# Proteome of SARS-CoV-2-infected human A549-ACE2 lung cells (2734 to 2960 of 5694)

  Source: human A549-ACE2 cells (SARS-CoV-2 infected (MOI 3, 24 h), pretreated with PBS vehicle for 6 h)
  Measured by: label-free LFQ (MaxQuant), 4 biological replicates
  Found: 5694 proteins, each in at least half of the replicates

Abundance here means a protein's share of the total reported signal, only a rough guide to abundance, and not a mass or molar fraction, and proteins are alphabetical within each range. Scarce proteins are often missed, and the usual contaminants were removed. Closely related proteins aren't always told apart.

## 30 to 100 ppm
{"gene name": "AAMP", "description": "Angio-associated migratory cell protein"}
{"gene name": "ABCC4", "description": "ATP-binding cassette sub-family C member 4"}
{"gene name": "ABCF3", "description": "ATP-binding cassette sub-family F member 3"}
{"gene name": "ACADSB", "description": "Short/branched chain specific acyl-CoA dehydrogenase, mitochondrial"}
{"gene name": "ACOX1", "description": "Peroxisomal acyl-coenzyme A oxidase 1"}
{"gene name": "ADGRE5", "description": "Adhesion G protein-coupled receptor E5"}
{"gene name": "AGMAT", "description": "Guanidino acid hydrolase, mitochondrial"}
{"gene name": "AGO2", "description": "Protein argonaute-2"}
{"gene name": "AGPAT5", "description": "1-acyl-sn-glycerol-3-phosphate acyltransferase epsilon"}
{"gene name": "ALG13", "description": "UDP-N-acetylglucosamine transferase subunit ALG13"}
{"gene name": "ANAPC7", "description": "Anaphase-promoting complex subunit 7"}
{"gene name": "ANKHD1", "description": "Ankyrin repeat and KH domain-containing protein 1"}
{"gene name": "ARHGEF28", "description": "Rho guanine nucleotide exchange factor 28"}
{"gene name": "ARID2", "description": "AT-rich interactive domain-containing protein 2"}
{"gene name": "ARL2BP", "description": "ADP-ribosylation factor-like protein 2-binding protein"}
{"gene name": "ARRB1", "description": "Beta-arrestin-1"}
{"gene name": "ATP13A1", "description": "Endoplasmic reticulum transmembrane helix translocase"}
{"gene name": "ATP6V1H", "description": "V-type proton ATPase subunit H"}
{"gene name": "ATXN10", "description": "Ataxin-10"}
{"gene name": "BCL2L13", "description": "Bcl-2-like protein 13"}
{"gene name": "BNIP1", "description": "Vesicle transport protein SEC20"}
{"gene name": "BPNT2", "description": "Golgi-resident adenosine 3',5'-bisphosphate 3'-phosphatase"}
{"gene name": "CC2D1A", "description": "Coiled-coil and C2 domain-containing protein 1A"}
{"gene name": "CCDC50", "description": "Coiled-coil domain-containing protein 50"}
{"gene name": "CCNT1", "description": "Cyclin-T1"}
{"gene name": "CD38", "description": "ADP-ribosyl cyclase/cyclic ADP-ribose hydrolase 1"}
{"gene name": "CDA", "description": "Cytidine deaminase"}
{"gene name": "CDC73", "description": "Parafibromin"}
{"gene name": "CENPV", "description": "Centromere protein V"}
{"gene name": "CEP170", "description": "Centrosomal protein of 170 kDa"}
{"gene name": "CGGBP1", "description": "CGG triplet repeat-binding protein 1"}
{"gene name": "CISD1", "description": "CDGSH iron-sulfur domain-containing protein 1"}
{"gene name": "CLASP1", "description": "CLIP-associating protein 1"}
{"gene name": "CMAS", "description": "N-acylneuraminate cytidylyltransferase"}
{"gene name": "CNOT2", "description": "CCR4-NOT transcription complex subunit 2"}
{"gene name": "CNPY3", "description": "Protein canopy homolog 3"}
{"gene name": "COA4", "description": "Cytochrome c oxidase assembly factor 4 homolog, mitochondrial"}
{"gene name": "COMMD10", "description": "COMM domain-containing protein 10"}
{"gene name": "CRAT", "description": "Carnitine O-acetyltransferase"}
{"gene name": "CSTF3", "description": "Cleavage stimulation factor subunit 3"}
{"gene name": "CUL3", "description": "Cullin-3"}
{"gene name": "CYP2S1", "description": "Cytochrome P450 2S1"}
{"gene name": "DCTN4", "description": "Dynactin subunit 4"}
{"gene name": "DCUN1D1", "description": "DCN1-like protein 1"}
{"gene name": "DDX20", "description": "Probable ATP-dependent RNA helicase DDX20"}
{"gene name": "DENND10/DENND10P1", "description": "DENN domain-containing protein 10"}
{"gene name": "DHRS4", "description": "Dehydrogenase/reductase SDR family member 4"}
{"gene name": "DHX37", "description": "Probable ATP-dependent RNA helicase DHX37"}
{"gene name": "DIMT1", "description": "Dimethyladenosine transferase"}
{"gene name": "DKK1", "description": "Dickkopf-related protein 1"}
{"gene name": "DNAJB12", "description": "DnaJ homolog subfamily B member 12"}
{"gene name": "DNTTIP2", "description": "Deoxynucleotidyltransferase terminal-interacting protein 2"}
{"gene name": "DOHH", "description": "Deoxyhypusine hydroxylase"}
{"gene name": "DPF2", "description": "Zinc finger protein ubi-d4"}
{"gene name": "DPM1", "description": "Dolichol-phosphate mannosyltransferase subunit 1"}
{"gene name": "DPM3", "description": "Dolichol-phosphate mannosyltransferase subunit 3"}
{"gene name": "DVL2", "description": "Segment polarity protein dishevelled homolog DVL-2"}
{"gene name": "ECE1", "description": "Endothelin-converting enzyme 1"}
{"gene name": "EIF2B1", "description": "Translation initiation factor eIF2B subunit alpha"}
{"gene name": "EIF4EBP1", "description": "Eukaryotic translation initiation factor 4E-binding protein 1"}
{"gene name": "EMC2", "description": "ER membrane protein complex subunit 2"}
{"gene name": "ERF", "description": "ETS domain-containing transcription factor ERF"}
{"gene name": "ERLIN2", "description": "Erlin-2"}
{"gene name": "EXOC5", "description": "Exocyst complex component 5"}
{"gene name": "EXOSC2", "description": "Exosome complex component RRP4"}
{"gene name": "EXOSC3", "description": "Exosome complex component RRP40"}
{"gene name": "EXOSC9", "description": "Exosome complex component RRP45"}
{"gene name": "FAM3C", "description": "Protein FAM3C"}
{"gene name": "FDX1", "description": "Adrenodoxin, mitochondrial"}
{"gene name": "FERMT2", "description": "Fermitin family homolog 2"}
{"gene name": "FKBP11", "description": "Peptidyl-prolyl cis-trans isomerase FKBP11"}
{"gene name": "FMNL1", "description": "Formin-like protein 1"}
{"gene name": "FTO", "description": "Alpha-ketoglutarate-dependent dioxygenase FTO"}
{"gene name": "GALK2", "description": "N-acetylgalactosamine kinase"}
{"gene name": "GAPVD1", "description": "GTPase-activating protein and VPS9 domain-containing protein 1"}
{"gene name": "GFUS", "description": "GDP-L-fucose synthase"}
{"gene name": "GJA1", "description": "Gap junction alpha-1 protein"}
{"gene name": "GLDC", "description": "Glycine dehydrogenase (decarboxylating), mitochondrial"}
{"gene name": "GNA11", "description": "Guanine nucleotide-binding protein subunit alpha-11"}
{"gene name": "GOLGA5", "description": "Golgin subfamily A member 5"}
{"gene name": "GRAMD1A", "description": "Protein Aster-A"}
{"gene name": "GTF3C1", "description": "General transcription factor 3C polypeptide 1"}
{"gene name": "GTF3C5", "description": "General transcription factor 3C polypeptide 5"}
{"gene name": "HAUS6", "description": "HAUS augmin-like complex subunit 6"}
{"gene name": "HAX1", "description": "HCLS1-associated protein X-1"}
{"gene name": "HERC2", "description": "E3 ubiquitin-protein ligase HERC2"}
{"gene name": "HIP1", "description": "Huntingtin-interacting protein 1"}
{"gene name": "IKBKG", "description": "NF-kappa-B essential modulator"}
{"gene name": "IPO11", "description": "Importin-11"}
{"gene name": "ITGA2", "description": "Integrin alpha-2"}
{"gene name": "JAK1", "description": "Tyrosine-protein kinase JAK1"}
{"gene name": "KDM3B", "description": "Lysine-specific demethylase 3B"}
{"gene name": "KIF21A", "description": "Kinesin-like protein KIF21A"}
{"gene name": "KRR1", "description": "KRR1 small subunit processome component homolog"}
{"gene name": "LACTB", "description": "Serine beta-lactamase-like protein LACTB, mitochondrial"}
{"gene name": "LIMCH1", "description": "LIM and calponin homology domains-containing protein 1"}
{"gene name": "LRP12", "description": "Low-density lipoprotein receptor-related protein 12"}
{"gene name": "LRP6", "description": "Low-density lipoprotein receptor-related protein 6"}
{"gene name": "LSM2", "description": "U6 snRNA-associated Sm-like protein LSm2"}
{"gene name": "LUZP1", "description": "Leucine zipper protein 1"}
{"gene name": "MADD", "description": "MAP kinase-activating death domain protein"}
{"gene name": "MARCHF5", "description": "E3 ubiquitin-protein ligase MARCHF5"}
{"gene name": "MEPCE", "description": "7SK snRNA methylphosphate capping enzyme"}
{"gene name": "MFAP1", "description": "Microfibrillar-associated protein 1"}
{"gene name": "MFGE8", "description": "Lactadherin"}
{"gene name": "MRPL33", "description": "Large ribosomal subunit protein bL33m"}
{"gene name": "MRPL40", "description": "Large ribosomal subunit protein mL40"}
{"gene name": "MRPL49", "description": "Large ribosomal subunit protein mL49"}
{"gene name": "MRPL9", "description": "Large ribosomal subunit protein bL9m"}
{"gene name": "MRPS14", "description": "Small ribosomal subunit protein uS14m"}
{"gene name": "MRPS5", "description": "Small ribosomal subunit protein uS5m"}
{"gene name": "MSRA", "description": "Mitochondrial peptide methionine sulfoxide reductase"}
{"gene name": "MSTO1", "description": "Protein misato homolog 1"}
{"gene name": "MT-ND5", "description": "NADH-ubiquinone oxidoreductase chain 5"}
{"gene name": "MTHFD1L", "description": "Monofunctional C1-tetrahydrofolate synthase, mitochondrial"}
{"gene name": "MTPAP", "description": "Poly(A) RNA polymerase, mitochondrial"}
{"gene name": "MYADM", "description": "Myeloid-associated differentiation marker"}
{"gene name": "NAE1", "description": "NEDD8-activating enzyme E1 regulatory subunit"}
{"gene name": "NCOA5", "description": "Nuclear receptor coactivator 5"}
{"gene name": "NCOR2", "description": "Nuclear receptor corepressor 2"}
{"gene name": "NDE1", "description": "Nuclear distribution protein nudE homolog 1"}
{"gene name": "NDUFA7", "description": "NADH dehydrogenase [ubiquinone] 1 alpha subcomplex subunit 7"}
{"gene name": "NDUFAF2", "description": "NADH dehydrogenase [ubiquinone] 1 alpha subcomplex assembly factor 2"}
{"gene name": "NDUFAF4", "description": "NADH dehydrogenase [ubiquinone] 1 alpha subcomplex assembly factor 4"}
{"gene name": "NECTIN2", "description": "Nectin-2"}
{"gene name": "NFKBIB", "description": "NF-kappa-B inhibitor beta"}
{"gene name": "NHP2", "description": "H/ACA ribonucleoprotein complex subunit 2"}
{"gene name": "NHSL3", "description": "NHS-like protein 3"}
{"gene name": "NMD3", "description": "60S ribosomal export protein NMD3"}
{"gene name": "NOL9", "description": "Polynucleotide 5'-hydroxyl-kinase NOL9"}
{"gene name": "NOP10", "description": "H/ACA ribonucleoprotein complex subunit 3"}
{"gene name": "NOSIP", "description": "Nitric oxide synthase-interacting protein"}
{"gene name": "NR3C1", "description": "Glucocorticoid receptor"}
{"gene name": "NUDT2", "description": "Bis(5'-nucleosyl)-tetraphosphatase [asymmetrical]"}
{"gene name": "OSGEP", "description": "tRNA N6-adenosine threonylcarbamoyltransferase"}
{"gene name": "OSMR", "description": "Oncostatin-M-specific receptor subunit beta"}
{"gene name": "OSTC", "description": "Oligosaccharyltransferase complex subunit OSTC"}
{"gene name": "PAAF1", "description": "Proteasomal ATPase-associated factor 1"}
{"gene name": "PALS2", "description": "Protein PALS2"}
{"gene name": "PBDC1", "description": "Protein PBDC1"}
{"gene name": "PCYT2", "description": "Ethanolamine-phosphate cytidylyltransferase"}
{"gene name": "PFDN4", "description": "Prefoldin subunit 4"}
{"gene name": "PIGS", "description": "GPI-anchor transamidase component PIGS"}
{"gene name": "PIP4K2B", "description": "Phosphatidylinositol 5-phosphate 4-kinase type-2 beta"}
{"gene name": "PKD1", "description": "Polycystin-1"}
{"gene name": "PKP3", "description": "Plakophilin-3"}
{"gene name": "PM20D2", "description": "Xaa-Arg dipeptidase"}
{"gene name": "PMPCB", "description": "Mitochondrial-processing peptidase subunit beta"}
{"gene name": "PNPLA6", "description": "Patatin-like phospholipase domain-containing protein 6"}
{"gene name": "POLD1", "description": "DNA polymerase delta catalytic subunit"}
{"gene name": "POLE3", "description": "DNA polymerase epsilon subunit 3"}
{"gene name": "POLR2C", "description": "DNA-directed RNA polymerase II subunit RPB3"}
{"gene name": "POLR2M", "description": "DNA-directed RNA polymerase II subunit GRINL1A, isoforms 4/5"}
{"gene name": "PPIE", "description": "Peptidyl-prolyl cis-trans isomerase E"}
{"gene name": "PPP1R8", "description": "Nuclear inhibitor of protein phosphatase 1"}
{"gene name": "PPP1R9B", "description": "Neurabin-2"}
{"gene name": "PREB", "description": "Guanine nucleotide-exchange factor SEC12"}
{"gene name": "PRIM1", "description": "DNA primase small subunit"}
{"gene name": "PRKAR2A", "description": "cAMP-dependent protein kinase type II-alpha regulatory subunit"}
{"gene name": "PRP4K", "description": "Serine/threonine-protein kinase PRP4 homolog"}
{"gene name": "PRPF31", "description": "U4/U6 small nuclear ribonucleoprotein Prp31"}
{"gene name": "PTER", "description": "N-acetyltaurine hydrolase"}
{"gene name": "QKI", "description": "KH domain-containing RNA-binding protein QKI"}
{"gene name": "RAB11A", "description": "Ras-related protein Rab-11A"}
{"gene name": "RAB13", "description": "Ras-related protein Rab-13"}
{"gene name": "RAF1", "description": "RAF proto-oncogene serine/threonine-protein kinase"}
{"gene name": "RBBP6", "description": "E3 ubiquitin-protein ligase RBBP6"}
{"gene name": "RBKS", "description": "Ribokinase"}
{"gene name": "RBX1", "description": "E3 ubiquitin-protein ligase RBX1"}
{"gene name": "REEP4", "description": "Receptor expression-enhancing protein 4"}
{"gene name": "RHPN2", "description": "Rhophilin-2"}
{"gene name": "RIC8A", "description": "Chaperone Ric-8A"}
{"gene name": "RIMOC1", "description": "RAB7A-interacting MON1-CCZ1 complex subunit 1"}
{"gene name": "RING1", "description": "E3 ubiquitin-protein ligase RING1"}
{"gene name": "RNASEH2A", "description": "Ribonuclease H2 subunit A"}
{"gene name": "RNF13", "description": "E3 ubiquitin-protein ligase RNF13"}
{"gene name": "RNF181", "description": "E3 ubiquitin-protein ligase RNF181"}
{"gene name": "RNF20", "description": "E3 ubiquitin-protein ligase BRE1A"}
{"gene name": "ROCK1", "description": "Rho-associated protein kinase 1"}
{"gene name": "RRS1", "description": "Ribosome biogenesis regulatory protein homolog"}
{"gene name": "RUFY1", "description": "RUN and FYVE domain-containing protein 1"}
{"gene name": "SACM1L", "description": "Phosphatidylinositol-3-phosphatase SAC1"}
{"gene name": "SCYL1", "description": "N-terminal kinase-like protein"}
{"gene name": "SEC24A", "description": "Protein transport protein Sec24A"}
{"gene name": "SEMA4B", "description": "Semaphorin-4B"}
{"gene name": "SETD7", "description": "Histone-lysine N-methyltransferase SETD7"}
{"gene name": "SGPL1", "description": "Sphingosine-1-phosphate lyase 1"}
{"gene name": "SH3GL1", "description": "Endophilin-A2"}
{"gene name": "SMAP1", "description": "Stromal membrane-associated protein 1"}
{"gene name": "SMARCE1", "description": "SWI/SNF-related matrix-associated actin-dependent regulator of chromatin subfamily E member 1"}
{"gene name": "SNX27", "description": "Sorting nexin-27"}
{"gene name": "SPAG7", "description": "Sperm-associated antigen 7"}
{"gene name": "SPEN", "description": "Msx2-interacting protein"}
{"gene name": "STAG2", "description": "Cohesin subunit SA-2"}
{"gene name": "STK26", "description": "Serine/threonine-protein kinase 26"}
{"gene name": "STXBP2", "description": "Syntaxin-binding protein 2"}
{"gene name": "SZRD1", "description": "SUZ RNA-binding domain-containing"}
{"gene name": "TAP1", "description": "Antigen peptide transporter 1"}
{"gene name": "TGOLN2", "description": "Trans-Golgi network integral membrane protein 2"}
{"gene name": "THUMPD3", "description": "tRNA (guanine(6)-N(2))-methyltransferase THUMP3"}
{"gene name": "TIMM29", "description": "Mitochondrial import inner membrane translocase subunit Tim29"}
{"gene name": "TLCD1", "description": "TLC domain-containing protein 1"}
{"gene name": "TMEM126A", "description": "Transmembrane protein 126A"}
{"gene name": "TMTC3", "description": "Protein O-mannosyl-transferase TMTC3"}
{"gene name": "TMX3", "description": "Protein disulfide-isomerase TMX3"}
{"gene name": "TPBG", "description": "Trophoblast glycoprotein"}
{"gene name": "TRAPPC3", "description": "Trafficking protein particle complex subunit 3"}
{"gene name": "TRIP10", "description": "Cdc42-interacting protein 4"}
{"gene name": "TRIP11", "description": "Thyroid receptor-interacting protein 11"}
{"gene name": "TSG101", "description": "Tumor susceptibility gene 101 protein"}
{"gene name": "TTI1", "description": "TELO2-interacting protein 1 homolog"}
{"gene name": "UHRF1", "description": "E3 ubiquitin-protein ligase UHRF1"}
{"gene name": "URB1", "description": "Nucleolar pre-ribosomal-associated protein 1"}
{"gene name": "UXS1", "description": "UDP-glucuronic acid decarboxylase 1"}
{"gene name": "VAC14", "description": "Protein VAC14 homolog"}
{"gene name": "VMA21", "description": "Vacuolar ATPase assembly integral membrane protein VMA21"}
{"gene name": "VPS25", "description": "Vacuolar protein-sorting-associated protein 25"}
{"gene name": "WASHC4", "description": "WASH complex subunit 4"}
{"gene name": "WDR74", "description": "WD repeat-containing protein 74"}
{"gene name": "WIPF2", "description": "WAS/WASL-interacting protein family member 2"}
{"gene name": "XAB2", "description": "Pre-mRNA-splicing factor SYF1"}
{"gene name": "XRCC1", "description": "DNA repair protein XRCC1"}
{"gene name": "YBEY", "description": "Endoribonuclease YbeY"}
{"gene name": "YIF1A", "description": "Protein YIF1A"}
{"gene name": "YIF1B", "description": "Protein YIF1B"}
{"gene name": "ZC3HAV1L", "description": "Zinc finger CCCH-type antiviral protein 1-like"}
{"gene name": "ZCCHC8", "description": "Zinc finger CCHC domain-containing protein 8"}